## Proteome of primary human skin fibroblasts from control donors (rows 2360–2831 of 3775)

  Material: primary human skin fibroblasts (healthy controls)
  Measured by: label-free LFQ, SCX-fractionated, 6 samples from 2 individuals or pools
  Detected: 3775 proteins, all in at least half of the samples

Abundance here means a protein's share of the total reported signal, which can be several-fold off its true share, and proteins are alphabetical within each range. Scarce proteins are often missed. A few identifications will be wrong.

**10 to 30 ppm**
Gene,Description
AACS,Acetoacetyl-CoA synthetase
ACACA,Acetyl-CoA carboxylase 1
ACAD9,"Complex I assembly factor ACAD9, mitochondrial"
ACADM,"Medium-chain specific acyl-CoA dehydrogenase, mitochondrial"
ACAP2,"Arf-GAP with coiled-coil, ANK repeat and PH domain-containing protein 2"
ACE,Angiotensin-converting enzyme
ACOT1/ACOT2,Acyl-coenzyme A thioesterase 1
ACOT13,Acyl-coenzyme A thioesterase 13
ACOX3,Peroxisomal acyl-coenzyme A oxidase 3
ACSS2,"Acetyl-coenzyme A synthetase, cytoplasmic"
ADISSP,Adipose-secreted signaling protein
AFAP1,Actin filament-associated protein 1
AGO1,Protein argonaute-1
AK4,"Adenylate kinase 4, mitochondrial"
AKAP11,A-kinase anchor protein 11
ALDH1A1,Aldehyde dehydrogenase 1A1
ALDH6A1,"Methylmalonate-semialdehyde/malonate-semialdehyde dehydrogenase [acylating], mitochondrial"
ALPK2,Alpha-protein kinase 2
ANAPC7,Anaphase-promoting complex subunit 7
ANK2,Ankyrin-2
ANKRD17,Ankyrin repeat domain-containing protein 17
ANO6,Anoctamin-6
AP1M1,AP-1 complex subunit mu-1
APIP,Methylthioribulose-1-phosphate dehydratase
ARAP1,"Arf-GAP with Rho-GAP domain, ANK repeat and PH domain-containing protein 1"
ARFGEF1,Brefeldin A-inhibited guanine nucleotide-exchange protein 1
ARHGAP31,Rho GTPase-activating protein 31
ARID1A,AT-rich interactive domain-containing protein 1A
ARMC6,Armadillo repeat-containing protein 6
ARPIN,Arpin
ARPP19,cAMP-regulated phosphoprotein 19
ASAP2,"Arf-GAP with SH3 domain, ANK repeat and PH domain-containing protein 2"
ASCC2,Activating signal cointegrator 1 complex subunit 2
ASH2L,Set1/Ash2 histone methyltransferase complex subunit ASH2
ASL,Argininosuccinate lyase
ASPSCR1,Tether containing UBX domain for GLUT4
ATP13A1,Endoplasmic reticulum transmembrane helix translocase
ATP6V0D1,V-type proton ATPase subunit d 1
AVEN,Cell death regulator Aven
BABAM1,BRISC and BRCA1-A complex member 1
BAG6,Large proline-rich protein BAG6
BCAR3,Breast cancer anti-estrogen resistance protein 3
BCAT1,"Branched-chain-amino-acid aminotransferase, cytosolic"
BCKDHA,"2-oxoisovalerate dehydrogenase subunit alpha, mitochondrial"
BET1,BET1 homolog
BGN,Biglycan
BLTP3B,Bridge-like lipid transfer protein family member 3B
BMP2K,BMP-2-inducible protein kinase
BOD1L1,Biorientation of chromosomes in cell division protein 1-like 1
BORCS7,BLOC-1-related complex subunit 7
BYSL,Bystin
C8orf33,UPF0488 protein C8orf33
CAP2,Adenylyl cyclase-associated protein 2
CARMIL2,"Capping protein, Arp2/3 and myosin-I linker protein 2"
CC2D1B,Coiled-coil and C2 domain-containing protein 1B
CCBE1,Collagen and calcium-binding EGF domain-containing protein 1
CCDC12,Coiled-coil domain-containing protein 12
CD55,Complement decay-accelerating factor
CDC16,Cell division cycle protein 16 homolog
CDC42EP3,Cdc42 effector protein 3
CDK5RAP3,CDK5 regulatory subunit-associated protein 3
CDKN2AIPNL,CDKN2AIP N-terminal-like protein
CEBPZ,CCAAT/enhancer-binding protein zeta
CEMIP,Cell migration-inducing and hyaluronan-binding protein
CERCAM,Inactive glycosyltransferase 25 family member 3
CETN2,Centrin-2
CFDP1,Craniofacial development protein 1
CHAMP1,Chromosome alignment-maintaining phosphoprotein 1
CHD1,Chromodomain-helicase-DNA-binding protein 1
CHMP2B,Charged multivesicular body protein 2b
CHMP3,Charged multivesicular body protein 3
CIAO2B,Cytosolic iron-sulfur assembly component 2B
CISD1,CDGSH iron-sulfur domain-containing protein 1
CIT,Citron Rho-interacting kinase
CIZ1,Cip1-interacting zinc finger protein
CLEC3B,Tetranectin
CLGN,Calmegin
CLIC3,Chloride intracellular channel protein 3
CLPB,Mitochondrial disaggregase
CLPP,"ATP-dependent Clp protease proteolytic subunit, mitochondrial"
CLPTM1,Putative lipid scramblase CLPTM1
CLU,Clusterin
CMC1,COX assembly mitochondrial protein homolog
COA6,Cytochrome c oxidase assembly factor 6 homolog
COG3,Conserved oligomeric Golgi complex subunit 3
COL2A1,Collagen alpha-1(II) chain
COMMD6,COMM domain-containing protein 6
COPG2,Coatomer subunit gamma-2
COPZ2,Coatomer subunit zeta-2
COX6A1,"Cytochrome c oxidase subunit 6A1, mitochondrial"
COX7C,"Cytochrome c oxidase subunit 7C, mitochondrial"
CPSF7,Cleavage and polyadenylation specificity factor subunit 7
CRAT,Carnitine O-acetyltransferase
CROCC,Rootletin
CRYBG1,Beta/gamma crystallin domain-containing protein 1
CRYZ,Quinone oxidoreductase
CSNK1A1,Casein kinase I isoform alpha
CTBP2,C-terminal-binding protein 2
CTCF,Transcriptional repressor CTCF
CTSK,Cathepsin K
CUL2,Cullin-2
CUL3,Cullin-3
CYCS,Cytochrome c
DAP,Death-associated protein 1
DBT,"Lipoamide acyltransferase component of branched-chain alpha-keto acid dehydrogenase complex, mitochondrial"
DCTN5,Dynactin subunit 5
DDR2,Discoidin domain-containing receptor 2
DDX50,ATP-dependent RNA helicase DDX50
DIAPH2,Protein diaphanous homolog 2
DIAPH3,Protein diaphanous homolog 3
DIS3L2,DIS3-like exonuclease 2
DLG5,Disks large homolog 5
DNAJC11,DnaJ homolog subfamily C member 11
DOCK5,Dedicator of cytokinesis protein 5
DPP9,Dipeptidyl peptidase 9
DTD1,D-aminoacyl-tRNA deacylase 1
DUSP12,Dual specificity protein phosphatase 12
EBNA1BP2,Probable rRNA-processing protein EBP2
EDC3,Enhancer of mRNA-decapping protein 3
EDIL3,EGF-like repeat and discoidin I-like domain-containing protein 3
EGLN1,Egl nine homolog 1
EIF2B2,Translation initiation factor eIF2B subunit beta
EIF2B4,Translation initiation factor eIF2B subunit delta
EIF4A2,Eukaryotic initiation factor 4A-II
ELMO2,Engulfment and cell motility protein 2
EMC1,ER membrane protein complex subunit 1
EMC8,ER membrane protein complex subunit 8
EML3,Echinoderm microtubule-associated protein-like 3
ENDOG,"Endonuclease G, mitochondrial"
EPG5,Ectopic P granules protein 5 homolog
ERAP1,Endoplasmic reticulum aminopeptidase 1
ERGIC1,Endoplasmic reticulum-Golgi intermediate compartment protein 1
ERI1,3'-5' exoribonuclease 1
ETFDH,"Electron transfer flavoprotein-ubiquinone oxidoreductase, mitochondrial"
EXOC1,Exocyst complex component 1
EXOC2,Exocyst complex component 2
EXOSC1,Exosome complex component CSL4
F3,Tissue factor
FAF1,FAS-associated factor 1
FAM107B,Protein FAM107B
FAM114A2,Protein FAM114A2
FAM177A1,Protein FAM177A1
FECH,"Ferrochelatase, mitochondrial"
FGL2,Fibroleukin
FHIP2A,FHF complex subunit HOOK interacting protein 2A
FMR1,Fragile X messenger ribonucleoprotein 1
FN3KRP,Ketosamine-3-kinase
FRG1,Protein FRG1
FRMD6,FERM domain-containing protein 6
GAA,Lysosomal alpha-glucosidase
GALK1,Galactokinase
GALNT2,Polypeptide N-acetylgalactosaminyltransferase 2
GATAD2B,Transcriptional repressor p66-beta
GATD1,Glutamine amidotransferase-like class 1 domain-containing protein 1
GFM1,"Elongation factor G, mitochondrial"
GFPT2,Glutamine--fructose-6-phosphate aminotransferase [isomerizing] 2
GGCT,Gamma-glutamylcyclotransferase
GID8,Glucose-induced degradation protein 8 homolog
GIT1,ARF GTPase-activating protein GIT1
GLYR1,Cytokine-like nuclear factor N-PAC
GMPPA,Mannose-1-phosphate guanylyltransferase regulatory subunit alpha
GNL1,Guanine nucleotide-binding protein-like 1
GNPDA1,Glucosamine-6-phosphate deaminase 1
GOLGA1,Golgin subfamily A member 1
GPATCH8,G patch domain-containing protein 8
GPHN,Gephyrin
GPN1,GPN-loop GTPase 1
GPS1,COP9 signalosome complex subunit 1
GRIPAP1,GRIP1-associated protein 1
GSPT2,Eukaryotic peptide chain release factor GTP-binding subunit ERF3B
GSTM1,Glutathione S-transferase Mu 1
HK2,Hexokinase-2
HLA-B,"HLA class I histocompatibility antigen, B alpha chain"
HLA-C,"HLA class I histocompatibility antigen, C alpha chain"
HMGCS1,"Hydroxymethylglutaryl-CoA synthase, cytoplasmic"
HPCAL1/HPCA,Hippocalcin-like protein 1
HSD17B11,Estradiol 17-beta-dehydrogenase 11
HSPA14,Heat shock 70 kDa protein 14
IAH1,Isoamyl acetate-hydrolyzing esterase 1 homolog
IFT27,Intraflagellar transport protein 27 homolog
IGF2,Insulin-like growth factor 2
IGFBP5,Insulin-like growth factor-binding protein 5
IPO8,Importin-8
IRF2BP2,Interferon regulatory factor 2-binding protein 2
IRF2BPL,Probable E3 ubiquitin-protein ligase IRF2BPL
IRGQ,Immunity-related GTPase family Q protein
ISY1,Pre-mRNA-splicing factor ISY1 homolog
ITGB3,Integrin beta-3
IVD,"Isovaleryl-CoA dehydrogenase, mitochondrial"
IWS1,Protein IWS1 homolog
KDM1A,Lysine-specific histone demethylase 1A
KIF15,Kinesin-like protein KIF15
KIF1C,Kinesin-like protein KIF1C
KIF20A,Kinesin-like protein KIF20A
KIF23,Kinesin-like protein KIF23
KIF2A,Kinesin-like protein KIF2A
KIF2C,Kinesin-like protein KIF2C
KIF4A,Chromosome-associated kinesin KIF4A
KRT1,"Keratin, type II cytoskeletal 1"
LACTB2,Endoribonuclease LACTB2
LAMA4,Laminin subunit alpha-4
LAMTOR2,Ragulator complex protein LAMTOR2
LARP4,La-related protein 4
LGMN,Legumain
LIG3,DNA ligase 3
LIMS2,LIM and senescent cell antigen-like-containing domain protein 2
LMOD1,Leiomodin-1
LRRC57,Leucine-rich repeat-containing protein 57
LSM12,Protein LSM12
LSM14A,Protein LSM14 homolog A
LSM4,U6 snRNA-associated Sm-like protein LSm4
LUC7L3,Luc7-like protein 3
LYPLA1,Acyl-protein thioesterase 1
MACROH2A2,Core histone macro-H2A.2
MAGED1,Melanoma-associated antigen D1
MAGI1,"Membrane-associated guanylate kinase, WW and PDZ domain-containing protein 1"
MAK16,Protein MAK16 homolog
MALT1,Mucosa-associated lymphoid tissue lymphoma translocation protein 1
MAP1S,Microtubule-associated protein 1S
MAP3K20,Mitogen-activated protein kinase kinase kinase 20
MAPRE2,Microtubule-associated protein RP/EB family member 2
MCCC2,"Methylcrotonoyl-CoA carboxylase beta chain, mitochondrial"
MCMBP,Mini-chromosome maintenance complex-binding protein
MECP2,Methyl-CpG-binding protein 2
MGMT,Methylated-DNA--protein-cysteine methyltransferase
MGST1,Microsomal glutathione S-transferase 1
MICALL1,MICAL-like protein 1
MICU1,"Calcium uptake protein 1, mitochondrial"
MIDEAS,Mitotic deacetylase-associated SANT domain protein
MMP2,72 kDa type IV collagenase
MPDZ,Multiple PDZ domain protein
MPG,DNA-3-methyladenine glycosylase
MRPL1,Large ribosomal subunit protein uL1m
MRPL22,Large ribosomal subunit protein uL22m
MRPL23,Large ribosomal subunit protein uL23m
MRPL27,Large ribosomal subunit protein bL27m
MRPL3,Large ribosomal subunit protein uL3m
MRPL32,Large ribosomal subunit protein bL32m
MRPL39,Large ribosomal subunit protein mL39
MRPL4,Large ribosomal subunit protein uL4m
MRPL43,Large ribosomal subunit protein mL43
MRPL45,Large ribosomal subunit protein mL45
MRPL46,Large ribosomal subunit protein mL46
MRPL47,Large ribosomal subunit protein uL29m
MRPS18B,Small ribosomal subunit protein mS40
MRPS23,Small ribosomal subunit protein mS23
MRPS25,Small ribosomal subunit protein mS25
MRPS27,Small ribosomal subunit protein mS27
MRPS35,Small ribosomal subunit protein mS35
MSH2,DNA mismatch repair protein Msh2
MSRA,Mitochondrial peptide methionine sulfoxide reductase
MTCL1,Microtubule cross-linking factor 1
MTHFD2,"Bifunctional methylenetetrahydrofolate dehydrogenase/cyclohydrolase, mitochondrial"
MTMR6,"Phosphatidylinositol-3,5-bisphosphate 3-phosphatase MTMR6"
MTREX,Exosome RNA helicase MTR4
MTX2,Metaxin-2
MVD,Diphosphomevalonate decarboxylase
NAXD,ATP-dependent (S)-NAD(P)H-hydrate dehydratase
NCS1,Neuronal calcium sensor 1
NDE1,Nuclear distribution protein nudE homolog 1
NDUFB1,NADH dehydrogenase [ubiquinone] 1 beta subcomplex subunit 1
NDUFB11,"NADH dehydrogenase [ubiquinone] 1 beta subcomplex subunit 11, mitochondrial"
NDUFB4,NADH dehydrogenase [ubiquinone] 1 beta subcomplex subunit 4
NDUFS2,"NADH dehydrogenase [ubiquinone] iron-sulfur protein 2, mitochondrial"
NDUFV2,"NADH dehydrogenase [ubiquinone] flavoprotein 2, mitochondrial"
NEFM,Neurofilament medium polypeptide
NELFA,Negative elongation factor A
NELFE,Negative elongation factor E
NF2,Merlin
NFATC4,"Nuclear factor of activated T-cells, cytoplasmic 4"
NFKB2,Nuclear factor NF-kappa-B p100 subunit
NFXL1,NF-X1-type zinc finger protein NFXL1
NIPSNAP1,Protein NipSnap homolog 1
NIPSNAP3A,Protein NipSnap homolog 3A
NMI,N-myc-interactor
NOB1,RNA-binding protein NOB1
NPM3,Nucleoplasmin-3
NSA2,Ribosome biogenesis protein NSA2 homolog
NSD2,Histone-lysine N-methyltransferase NSD2
NT5C2,Cytosolic purine 5'-nucleotidase
NTPCR,Cancer-related nucleoside-triphosphatase
NUBP2,Cytosolic Fe-S cluster assembly factor NUBP2
NUDCD1,NudC domain-containing protein 1
NUP155,Nuclear pore complex protein Nup155
NUP35,Nucleoporin NUP35
NUP58,Nucleoporin p58/p45
NUP88,Nuclear pore complex protein Nup88
NUSAP1,Nucleolar and spindle-associated protein 1
NXF1,Nuclear RNA export factor 1
OCIAD1,OCIA domain-containing protein 1
OGA,Protein O-GlcNAcase
OSBPL9,Oxysterol-binding protein-related protein 9
OTUD4,OTU domain-containing protein 4
OTUD7B,OTU domain-containing protein 7B
P3H3,Prolyl 3-hydroxylase 3
PAK1,Serine/threonine-protein kinase PAK 1
PAPOLA,Poly(A) polymerase alpha
PBRM1,Protein polybromo-1
PCM1,Pericentriolar material 1 protein
PDE12,"2',5'-phosphodiesterase 12"
PDE4DIP,Myomegalin
PDHX,"Pyruvate dehydrogenase protein X component, mitochondrial"
PDPK1/PDPK2P,3-phosphoinositide-dependent protein kinase 1
PFKM,"ATP-dependent 6-phosphofructokinase, muscle type"
PHAX,Phosphorylated adapter RNA export protein
PHLDB2,Pleckstrin homology-like domain family B member 2
PIH1D1,PIH1 domain-containing protein 1
PIN4,Peptidyl-prolyl cis-trans isomerase NIMA-interacting 4
PIP4K2C,Phosphatidylinositol 5-phosphate 4-kinase type-2 gamma
PLA2G4A,Cytosolic phospholipase A2
PLEKHO2,Pleckstrin homology domain-containing family O member 2
POLA1,DNA polymerase alpha catalytic subunit
POLR1C,DNA-directed RNA polymerases I and III subunit RPAC1
POLR1D,DNA-directed RNA polymerases I and III subunit RPAC2
POLR2G,DNA-directed RNA polymerase II subunit RPB7
POLR2I,DNA-directed RNA polymerase II subunit RPB9
POM121C,Nuclear envelope pore membrane protein POM 121C
PPIF,"Peptidyl-prolyl cis-trans isomerase F, mitochondrial"
PPIL1,Peptidyl-prolyl cis-trans isomerase-like 1
PPM1A,Protein phosphatase 1A
PPM1F,Protein phosphatase 1F
PPP1R11,E3 ubiquitin-protein ligase PPP1R11
PPP2R2A/PPP2R2D,Serine/threonine-protein phosphatase 2A 55 kDa regulatory subunit B alpha isoform
PRCC,Proline-rich protein PRCC
PREB,Guanine nucleotide-exchange factor SEC12
PRKD1,Serine/threonine-protein kinase D1
PRKG1,cGMP-dependent protein kinase 1
PRP4K,Serine/threonine-protein kinase PRP4 homolog
PRPF38B,Pre-mRNA-splicing factor 38B
PRRX1,Paired mesoderm homeobox protein 1
PRUNE2,Protein prune homolog 2
PSMB3,Proteasome subunit beta type-3
PSMB6,Proteasome subunit beta type-6
PURA,Transcriptional activator protein Pur-alpha
PWP1,Periodic tryptophan protein 1 homolog
PYCARD,Apoptosis-associated speck-like protein containing a CARD
PYCR2,Pyrroline-5-carboxylate reductase 2
PYCR3,Pyrroline-5-carboxylate reductase 3
RAB34,Ras-related protein Rab-34
RAB5B,Ras-related protein Rab-5B
RAF1,RAF proto-oncogene serine/threonine-protein kinase
RANBP9,Ran-binding protein 9
RAP1GDS1,Rap1 GTPase-GDP dissociation stimulator 1
RASA1,Ras GTPase-activating protein 1
RASA3,Ras GTPase-activating protein 3
RASAL2,Ras GTPase-activating protein nGAP
RASSF8,Ras association domain-containing protein 8
RAVER1,Ribonucleoprotein PTB-binding 1
RBM15,RNA-binding protein 15
RBM26,RNA-binding protein 26
RBM28,RNA-binding protein 28
RBM34,RNA-binding protein 34
RBMS3,"RNA-binding motif, single-stranded-interacting protein 3"
RCOR1,REST corepressor 1
RFC2,Replication factor C subunit 2
RFC3,Replication factor C subunit 3
RFC4,Replication factor C subunit 4
RIPK1,Receptor-interacting serine/threonine-protein kinase 1
RIPOR1,Rho family-interacting cell polarization regulator 1
RNASEH2B,Ribonuclease H2 subunit B
RNF181,E3 ubiquitin-protein ligase RNF181
RNF25,E3 ubiquitin-protein ligase RNF25
RNF40,E3 ubiquitin-protein ligase BRE1B
RP2,Protein XRP2
RPF2,Ribosome production factor 2 homolog
RPGRIP1L,Protein fantom
RPL22L1,Ribosomal protein eL22-like
RPS6KA3,Ribosomal protein S6 kinase alpha-3
RRM2,Ribonucleoside-diphosphate reductase subunit M2
RRP15,RRP15-like protein
RSRC2,Arginine/serine-rich coiled-coil protein 2
RWDD4,RWD domain-containing protein 4
SAP18,Histone deacetylase complex subunit SAP18
SCAF1,"Splicing factor, arginine/serine-rich 19"
SCRIB,Protein scribble homolog
SCUBE3,"Signal peptide, CUB and EGF-like domain-containing protein 3"
SDC1,Syndecan-1
SEC24B,Protein transport protein Sec24B
SEC61G,Protein transport protein Sec61 subunit gamma
SEC62,Translocation protein SEC62
SEL1L,Protein sel-1 homolog 1
SEPTIN8,Septin-8
SERPINB8,Serpin B8
SETD3,Actin-histidine N-methyltransferase
SH3BP5L,SH3 domain-binding protein 5-like
SH3GLB2,Endophilin-B2
SH3RF1,E3 ubiquitin-protein ligase SH3RF1
SIN3A,Paired amphipathic helix protein Sin3a
SIPA1L1,Signal-induced proliferation-associated 1-like protein 1
SKIC2,Superkiller complex protein 2
SLC1A5,Neutral amino acid transporter B(0)
SLC4A1AP,Kanadaptin
SMARCA1,SWI/SNF-related matrix-associated actin-dependent regulator of chromatin subfamily A member 1
SMARCC1,SWI/SNF complex subunit SMARCC1
SMG9,Nonsense-mediated mRNA decay factor SMG9
SMN1,Survival motor neuron protein
SNCG,Gamma-synuclein
SNTB2,Beta-2-syntrophin
SNX17,Sorting nexin-17
SNX29,Sorting nexin-29
SNX33,Sorting nexin-33
SNX4,Sorting nexin-4
SORBS3,Vinexin
SP100,Nuclear autoantigen Sp-100
SPAG7,Sperm-associated antigen 7
SPR,Sepiapterin reductase
SPTLC1,Serine palmitoyltransferase 1
SPTLC2,Serine palmitoyltransferase 2
SRC,Proto-oncogene tyrosine-protein kinase Src
SRR,Serine racemase
STRN4,Striatin-4
STX5,Syntaxin-5
SUPT6H,Transcription elongation factor SPT6
SYMPK,Symplekin
SYNC,Syncoilin
TAB1,TGF-beta-activated kinase 1 and MAP3K7-binding protein 1
TACC3,Transforming acidic coiled-coil-containing protein 3
TAF10,Transcription initiation factor TFIID subunit 10
TANK,TRAF family member-associated NF-kappa-B activator
TAOK3,Serine/threonine-protein kinase TAO3
TBC1D23,TBC1 domain family member 23
TFDP1,Transcription factor Dp-1
TGOLN2,Trans-Golgi network integral membrane protein 2
THBS2,Thrombospondin-2
THOP1,Thimet oligopeptidase
THYN1,Thymocyte nuclear protein 1
TIMM8A,Mitochondrial import inner membrane translocase subunit Tim8 A
TIMP2,Metalloproteinase inhibitor 2
TJAP1,Tight junction-associated protein 1
TK1,"Thymidine kinase, cytosolic"
TM9SF3,Transmembrane 9 superfamily member 3
TMTC3,Protein O-mannosyl-transferase TMTC3
TNFRSF11B,Tumor necrosis factor receptor superfamily member 11B
TOMM22,Mitochondrial import receptor subunit TOM22 homolog
TPMT,Thiopurine S-methyltransferase
TPRKB,EKC/KEOPS complex subunit TPRKB
TRAP1,"Heat shock protein 75 kDa, mitochondrial"
TRIP12,E3 ubiquitin-protein ligase TRIP12
TRNT1,"CCA tRNA nucleotidyltransferase 1, mitochondrial"
TRUB1,Pseudouridylate synthase TRUB1
TSC22D1,TSC22 domain family protein 1
TSC22D4,TSC22 domain family protein 4
TSN,Translin
TTC4,Tetratricopeptide repeat protein 4
UBAP2,Ubiquitin-associated protein 2
UBE2R2,Ubiquitin-conjugating enzyme E2 R2
UBE3A,Ubiquitin-protein ligase E3A
UBL4A,Ubiquitin-like protein 4A
UBQLN2,Ubiquilin-2
USP16,Ubiquitin carboxyl-terminal hydrolase 16
UTP18,U3 small nucleolar RNA-associated protein 18 homolog
VAV2,Guanine nucleotide exchange factor VAV2
VPS11,Vacuolar protein sorting-associated protein 11 homolog
WAPL,Wings apart-like protein homolog
WASH3P/WASH2P/WASH6P/…,Putative WAS protein family homolog 3
WASHC4,WASH complex subunit 4
WFS1,Wolframin
WIZ,Protein Wiz
XRCC1,DNA repair protein XRCC1
YES1,Tyrosine-protein kinase Yes
YY1,Transcriptional repressor protein YY1
ZC3H14,Zinc finger CCCH domain-containing protein 14
ZC3H7B,Zinc finger CCCH domain-containing protein 7B
ZC3HAV1L,Zinc finger CCCH-type antiviral protein 1-like
ZC3HC1,Zinc finger C3HC-type protein 1
ZCCHC8,Zinc finger CCHC domain-containing protein 8
ZNF185,Zinc finger protein 185
ZNF330,Zinc finger protein 330
ZNF346,Zinc finger protein 346
ZNF512,Zinc finger protein 512
ZNF706,Zinc finger protein 706
ZNFX1,NFX1-type zinc finger-containing protein 1